Uncharacterized protein (CNAG_04163) in Cryptococcus neoformans

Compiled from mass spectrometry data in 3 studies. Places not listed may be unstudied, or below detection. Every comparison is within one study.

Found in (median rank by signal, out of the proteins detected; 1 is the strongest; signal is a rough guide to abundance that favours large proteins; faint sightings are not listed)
- cultured cells  rank 600 of 2700 (3 studies, 510 to 650)

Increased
- Cryptococcus neoformans KN99 cells | DMEM at 37°C and 5% CO2 vs YPD at 30°C, wild type | 2.6x (n=4)
- Cryptococcus neoformans serotype A strains cultured in YPD broth | hypervirulent isolate UgCl422 vs reference strain KN99α | 1.6x (n=4)